## Dmel\CG7739 – RE36966p in Drosophila melanogaster

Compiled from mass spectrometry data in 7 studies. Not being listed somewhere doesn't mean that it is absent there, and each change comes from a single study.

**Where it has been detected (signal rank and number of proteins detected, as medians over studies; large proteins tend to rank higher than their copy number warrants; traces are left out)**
- S2R+ cells — no. 1900 of 4200 (1 study)
- head — no. 2600 of 5800 (2 studies, 2500 to 2600)
- testis — no. 2800 of 5700 (1 study)
- prepupa — no. 3400 of 6900 (1 study)

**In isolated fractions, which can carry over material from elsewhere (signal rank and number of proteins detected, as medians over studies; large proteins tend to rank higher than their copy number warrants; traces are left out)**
- S2 cells, lipid droplets — no. 830 of 4100 (1 study)

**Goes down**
- P. entomophila infection (6 h) vs uninfected, in dissected guts of adult male Drosophila melanogaster: 1.6x (n=5)
- P. entomophila infection (16 h) vs uninfected, in dissected guts of adult male Drosophila melanogaster: 2x (n=5)
- P. entomophila infection (16 h) vs uninfected, in dissected guts of adult female Drosophila melanogaster: 2.2x (n=5)